**Fen1 – Flap endonuclease 1, Drosophila melanogaster [Q7K7A9]**

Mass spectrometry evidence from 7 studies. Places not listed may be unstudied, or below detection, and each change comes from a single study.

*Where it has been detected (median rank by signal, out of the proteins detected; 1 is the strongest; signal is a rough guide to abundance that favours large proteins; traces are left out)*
• preblastoderm embryo extract; no. 660 of 2500 (1 study)
• embryo; no. 680 of 1600 (1 study)
• prepupa; no. 2300 of 6900 (1 study)
• S2R+ cells; no. 1800 of 4200 (1 study)
• larva; no. 2900 of 5000 (1 study)

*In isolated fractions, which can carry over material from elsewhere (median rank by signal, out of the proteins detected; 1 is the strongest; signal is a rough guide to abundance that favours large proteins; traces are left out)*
• L2-4 cells, chromatin; no. 340 of 3400 (1 study)
• embryo, nucleus; no. 630 of 3600 (1 study)
• L2-4 cells, soluble nuclear extract; no. 810 of 3800 (1 study)

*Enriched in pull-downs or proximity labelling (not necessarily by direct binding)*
• nucleic acid affinity pull-downs from lysates of Drosophila melanogaster S2 cells | double-stranded ISD vs single-stranded ISD DNA | 32-fold (n=3)